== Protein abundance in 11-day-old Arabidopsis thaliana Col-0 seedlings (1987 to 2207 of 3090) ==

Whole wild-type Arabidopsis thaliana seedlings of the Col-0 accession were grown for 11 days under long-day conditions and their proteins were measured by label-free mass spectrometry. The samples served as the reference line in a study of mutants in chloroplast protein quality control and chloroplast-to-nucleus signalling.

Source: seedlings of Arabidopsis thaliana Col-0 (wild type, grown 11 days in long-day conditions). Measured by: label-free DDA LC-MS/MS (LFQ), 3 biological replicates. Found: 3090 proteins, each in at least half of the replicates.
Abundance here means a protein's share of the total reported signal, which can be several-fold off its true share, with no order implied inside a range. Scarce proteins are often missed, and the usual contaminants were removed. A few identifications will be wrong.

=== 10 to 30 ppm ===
* 4CL1 (4-coumarate--CoA ligase 1)
* AATP1 (ADP,ATP carrier protein 1, chloroplastic)
* ABCF1 (ABC transporter F family member 1)
* ABCF3 (ABC transporter F family member 3)
* ABH1 (Nuclear cap-binding protein subunit 1)
* ACA8 (Calcium-transporting ATPase 8, plasma membrane-type)
* ACBP4 (Acyl-CoA-binding domain-containing protein 4)
* AK1 (Aspartokinase 1, chloroplastic)
* ANN4 (Annexin D4)
* APP1 (Aminopeptidase P1)
* ASA1 (Anthranilate synthase alpha subunit 1, chloroplastic)
* At1g07440 (Tropinone reductase homolog At1g07440)
* AT1G19740.1 (ATP-dependent protease La (LON) domain protein)
* At1g21065 (unknown protein)
* At1g21680 (DPP6 N-terminal domain-like protein)
* At1g23180 (ARM repeat superfamily protein)
* At1g26850 (Probable methyltransferase PMT2)
* At1g27090 (glycine-rich protein)
* AT1G29850 (double-stranded DNA-binding family protein)
* AT1G49670.1 (ARP protein (REF))
* At1g52360 (Coatomer subunit beta'-2)
* AT1G55450 (S-adenosyl-L-methionine-dependent methyltransferases superfamily protein)
* At1g71810 (Uncharacterized aarF domain-containing protein kinase At1g71810, chloroplastic)
* AT1G72640 (NAD(P)-binding Rossmann-fold superfamily protein)
* AT1G73650 (Protein of unknown function (DUF1295))
* At1g77122 (At1g77122)
* AT1G80030 (Molecular chaperone Hsp40/DnaJ family protein)
* AT2G07360 (SH3 domain-containing protein)
* At2g17695 (UPF0548 protein At2g17695)
* At2g23390 (Uncharacterized protein)
* At2g25830 (Probable transcriptional regulatory protein At2g25830)
* At2g29290 (Tropinone reductase homolog At2g29290)
* AT2G32650 (RmlC-like cupins superfamily protein)
* At2g33410 (RNA-binding (RRM/RBD/RNP motifs) family protein)
* At2g35605 (SWIB/MDM2 domain superfamily protein)
* At2g36835 (unknown protein)
* At2g43630 (FUNCTIONS IN: molecular_function unknown)
* At2g45640 (Histone deacetylase complex subunit SAP18)
* At2g47970 (NPL4-like protein 2)
* At3g03100 (Probable NADH dehydrogenase [ubiquinone] 1 alpha subcomplex subunit 12)
* AT3G11560 (LETM1-like protein)
* At3g15290 (3-hydroxyacyl-CoA dehydrogenase family protein)
* AT3G15690.2 (Single hybrid motif superfamily protein)
* At3g17770 (Dihydroxyacetone kinase)
* AT3G18860 (transducin family protein / WD-40 repeat family protein)
* AT3G19010 (2-oxoglutarate (2OG) and Fe(II)-dependent oxygenase superfamily protein)
* AT3G23570.1 (alpha/beta-Hydrolases superfamily protein)
* At3g24190 (Protein kinase superfamily protein)
* At3g26720 (Alpha-mannosidase At3g26720)
* At3g46100 (Histidine--tRNA ligase, chloroplastic/mitochondrial)
* AT3G50590.1 (Transducin/WD40 repeat-like superfamily protein)
* At3g53180 (glutamate-ammonia ligases)
* AT3G54440 (glycoside hydrolase family 2 protein)
* At3g59020 (Importin beta-like SAD2 homolog)
* At3g59840 (unknown protein)
* At3g59980 (Nucleic acid-binding, OB-fold-like protein)
* At4g13550 (triglyceride lipases)
* AT4G16060.1 (unknown protein)
* At4g20830 (Berberine bridge enzyme-like 19)
* At4g22505 (Bifunctional inhibitor/lipid-transfer protein/seed storage 2S albumin superfamily protein)
* At4g24090 (unknown protein)
* At4g27130/At1g54290 (Protein translation factor SUI1 homolog 1)
* At4g27450 (Aluminium induced protein with YGL and LRDR motifs)
* At5g02050 (Mitochondrial glycoprotein family protein)
* AT5G04830 (Nuclear transport factor 2 (NTF2) family protein)
* At5g10160 (Thioesterase superfamily protein)
* At5g11770 (NADH dehydrogenase [ubiquinone] iron-sulfur protein 7, mitochondrial)
* AT5G12240 (unknown protein)
* At5g22620 (Probable 2-carboxy-D-arabinitol-1-phosphatase)
* At5g38830 (Cysteine--tRNA ligase 2, cytoplasmic)
* At5g42570 (B-cell receptor-associated 31-like)
* AT5G46020.1
* At5g46070 (Guanylate-binding family protein)
* At5g46420 (16S rRNA processing protein RimM family)
* At5g47540/At4g17270 (Putative MO25-like protein At5g47540)
* At5g52970 (Thylakoid lumenal 15.0 kDa protein 2, chloroplastic)
* AT5G54750 (Transport protein particle (TRAPP) component)
* At5g58490 (NAD(P)-binding Rossmann-fold superfamily protein)
* At5g59870 (Probable histone H2A.7)
* AT5G64130 (cAMP-regulated phosphoprotein 19-related protein)
* At5g66090 (unknown protein)
* BAP1 (BON1-associated protein 1)
* BETAB-AD (Beta-adaptin-like protein B)
* BIG (Auxin transport protein BIG)
* BIG3 (Brefeldin A-inhibited guanine nucleotide-exchange protein 3)
* BOB1 (Protein BOBBER 1)
* BXL6 (Probable beta-D-xylosidase 6)
* CBSCBS2 (SNF1-related protein kinase regulatory subunit gamma-1-like)
* CER2 (Protein ECERIFERUM 2)
* CHY1 (3-hydroxyisobutyryl-CoA hydrolase 1)
* CML14 (Probable calcium-binding protein CML14)
* COR15A (Protein COLD-REGULATED 15A, chloroplastic)
* CPN60B3 (Chaperonin 60 subunit beta 3, chloroplastic)
* CRR7 (Protein CHLORORESPIRATORY REDUCTION 7, chloroplastic)
* CRWN1 (Protein CROWDED NUCLEI 1)
* CS26 (S-sulfo-L-cysteine synthase (O-acetyl-L-serine-dependent), chloroplastic)
* CSE (Caffeoylshikimate esterase)
* CSN2 (COP9 signalosome complex subunit 2)
* CTPA2 (Carboxyl-terminal-processing peptidase 2, chloroplastic)
* CYP83A1 (Cytochrome P450 83A1)
* CYP83B1 (Cytochrome P450 83B1)
* CYSD2 (Bifunctional L-3-cyanoalanine synthase/cysteine synthase D2)
* CYTC-1 (Cytochrome c-1)
* DCR (BAHD acyltransferase DCR)
* DDB1A (DNA damage-binding protein 1a)
* DEK4 (DEK domain-containing chromatin-associated protein 4)
* DHNAT1 (1,4-dihydroxy-2-naphthoyl-CoA thioesterase 1)
* DRP1C (Phragmoplastin DRP1C)
* DRP2B (Dynamin-2B)
* EGY1 (Probable zinc metalloprotease EGY1, chloroplastic)
* EIF4B2 (Eukaryotic translation initiation factor 4B2)
* ELF5A-3 (Eukaryotic translation initiation factor 5A-3)
* ERDJ2A (DnaJ protein ERDJ2A)
* EXO (Protein EXORDIUM)
* EXPA6/EXPA8 (Expansin-A6)
* FC2 (Ferrochelatase-2, chloroplastic)
* FDC2 (Ferredoxin C 2, chloroplastic)
* FKBP15-1 (Peptidyl-prolyl cis-trans isomerase FKBP15-1)
* FTSH9 (ATP-dependent zinc metalloprotease FTSH 9, chloroplastic)
* FTSHI1 (Probable inactive ATP-dependent zinc metalloprotease FTSHI 1, chloroplastic)
* GGH2 (Gamma-glutamyl hydrolase 2)
* GLDH (L-galactono-1,4-lactone dehydrogenase, mitochondrial)
* GLX2-2 (Hydroxyacylglutathione hydrolase cytoplasmic)
* GRXC4 (Glutaredoxin-C4)
* GSTU7 (Glutathione S-transferase U7)
* GSTZ1/GSTZ2 (Glutathione S-transferase Z1)
* GUN4 (Tetrapyrrole-binding protein, chloroplastic)
* HEL (Hevein-like preproprotein)
* HEMA1 (Glutamyl-tRNA reductase 1, chloroplastic)
* HISN2 (Histidine biosynthesis bifunctional protein hisIE, chloroplastic)
* HSP90-3 (Heat shock protein 90-3)
* IPMS1 (2-isopropylmalate synthase 1, chloroplastic)
* ISA3 (Isoamylase 3, chloroplastic)
* ISE2 (DExH-box ATP-dependent RNA helicase DExH15 chloroplastic)
* ISPD (2-C-methyl-D-erythritol 4-phosphate cytidylyltransferase, chloroplastic)
* KTI5 (Kunitz trypsin inhibitor 5)
* LA1 (La protein 1)
* LACS6 (Long chain acyl-CoA synthetase 6, peroxisomal)
* LKR/SDH (Alpha-aminoadipic semialdehyde synthase)
* LTA3 (Dihydrolipoyllysine-residue acetyltransferase component 1 of pyruvate dehydrogenase complex, mitochondrial)
* LTPG14/LTPG13 (Non-specific lipid transfer protein GPI-anchored 14)
* LYSA1 (Diaminopimelate decarboxylase 1, chloroplastic)
* MAGO (Protein mago nashi homolog)
* MES10 (Methylesterase 10)
* MFL1 (Protein MITOFERRINLIKE 1, chloroplastic)
* MRSA2/MSRA3 (Peptide methionine sulfoxide reductase A2)
* MTERF4 (Transcription termination factor MTERF4, chloroplastic)
* NAPRT2/NAPRT1 (Nicotinate phosphoribosyltransferase 2)
* NAT6/NAT7 (Nucleobase-ascorbate transporter 6)
* ND1 (NADH-ubiquinone oxidoreductase chain 1)
* NFS2 (Cysteine desulfurase 1, chloroplastic)
* NIFU1 (NifU-like protein 1, chloroplastic)
* NTR2 (Thioredoxin reductase 2)
* OST1A (Dolichyl-diphosphooligosaccharide--protein glycosyltransferase subunit 1A)
* PAE11 (Pectin acetylesterase 11)
* PCK1 (Phosphoenolpyruvate carboxykinase (ATP) 1)
* PDIL5-2 (Protein disulfide-isomerase 5-2)
* PDS5C (Sister chromatid cohesion protein PDS5 homolog C)
* PER32 (Peroxidase 32)
* PFD6 (Prefoldin subunit 6)
* PFK1 (ATP-dependent 6-phosphofructokinase 1)
* PHOS32 (Universal stress protein PHOS32)
* PLDDELTA (Phospholipase D delta)
* PP2AB2 (Serine/threonine protein phosphatase 2A 55 kDa regulatory subunit B beta isoform)
* PPA1/PPA5 (Soluble inorganic pyrophosphatase 1)
* PPI1 (Proton pump-interactor 1)
* PSB28 (Photosystem II reaction center PSB28 protein, chloroplastic)
* PTP1 (Protein-tyrosine-phosphatase PTP1)
* RABA1A (Ras-related protein RABA1a)
* RABB1B (Ras-related protein RABB1b)
* RABD1 (Ras-related protein RABD1)
* RABD2C (Ras-related protein RABD2c)
* RABG3E (Ras-related protein RABG3e)
* RACK1B (Small ribosomal subunit protein RACK1y)
* RAD23D (Ubiquitin receptor RAD23d)
* RBCX2 (Chaperonin-like RbcX protein 2, chloroplastic)
* REC3 (Protein REDUCED CHLOROPLAST COVERAGE 3)
* RGGA (RGG repeats nuclear RNA binding protein A)
* RGP5 (Probable UDP-arabinopyranose mutase 5)
* RH11 (DEAD-box ATP-dependent RNA helicase 11)
* RH26 (DEAD-box ATP-dependent RNA helicase 26)
* RHM1 (Trifunctional UDP-glucose 4,6-dehydratase/UDP-4-keto-6-deoxy-D-glucose 3,5-epimerase/UDP-4-keto-L-rhamnose-reductase RHM1)
* RIBA1 (Bifunctional riboflavin biosynthesis protein RIBA 1, chloroplastic)
* RIBA3 (Monofunctional riboflavin biosynthesis protein RIBA 3, chloroplastic)
* RKL1 (Probable inactive receptor kinase At1g48480)
* RPN9A (26S proteasome non-ATPase regulatory subunit 13 homolog A)
* RPP1B (Large ribosomal subunit protein P1z)
* RPT2 (Root phototropism protein 2)
* S-ACP-DES1 (Stearoyl-[acyl-carrier-protein] 9-desaturase 1, chloroplastic)
* SAR1A (Small COPII coat GTPase SAR1A)
* SBT3.13 (Subtilisin-like protease SBT3.13)
* SCC3 (Sister-chromatid cohesion protein 3)
* SCPL26 (Serine carboxypeptidase-like 26)
* SCPL34 (Serine carboxypeptidase-like 34)
* SCPL49 (Serine carboxypeptidase-like 49)
* SEOB (Protein SIEVE ELEMENT OCCLUSION B)
* SKD1 (Protein SUPPRESSOR OF K(+) TRANSPORT GROWTH DEFECT 1)
* SMD1B/SMD1A (Small nuclear ribonucleoprotein SmD1b)
* SMT1 (Cycloartenol-C-24-methyltransferase)
* SNF4 (Sucrose nonfermenting 4-like protein)
* SOT18 (Cytosolic sulfotransferase 18)
* SR34A (Serine/arginine-rich splicing factor SR34A)
* SRP-54C (Signal recognition particle subunit SRP54 3)
* SRX (Sulfiredoxin, chloroplastic/mitochondrial)
* SUC2 (Sucrose transport protein SUC2)
* TIF3D1 (Eukaryotic translation initiation factor 3 subunit D)
* TIM22-2 (Chloroplastic import inner membrane translocase subunit TIM22-2)
* TPL/TPR1/TPR4 (Protein TOPLESS)
* TUBA1 (Tubulin alpha-1 chain)
* UBP13 (Ubiquitin C-terminal hydrolase 13)
* UCH2 (Ubiquitin carboxyl-terminal hydrolase 2)
* UGD3 (UDP-glucose 6-dehydrogenase 3)
* UGT71B1 (UDP-glycosyltransferase 71B1)
* UGT73C5/UGT73C6 (UDP-glycosyltransferase 73C5)
* VAC14 (Protein VAC14 homolog)
* VAMP711 (Vesicle-associated membrane protein 711)
* VHA-a2 (V-type proton ATPase subunit a2)
* VIP1 (Inositol hexakisphosphate and diphosphoinositol-pentakisphosphate kinase VIP1)
* VPS39 (Vacuolar sorting protein 39)
* XK1 (D-ribulose kinase)
* ycf2-A (Protein Ycf2)